Oryza sativa Os12g0641500 protein (LOC_Os12g44390)

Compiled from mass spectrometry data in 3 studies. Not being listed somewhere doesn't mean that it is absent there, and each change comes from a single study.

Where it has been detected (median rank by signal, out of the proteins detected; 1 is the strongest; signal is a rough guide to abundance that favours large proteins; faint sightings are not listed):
- leaf  rank 1200 of 2200 (2 studies, 820 to 1600)
- shoot (Oryza sativa with Rhizoctonia solani)  rank 2100 of 4300 (1 study)
- shoot  rank 2100 of 4300 (1 study)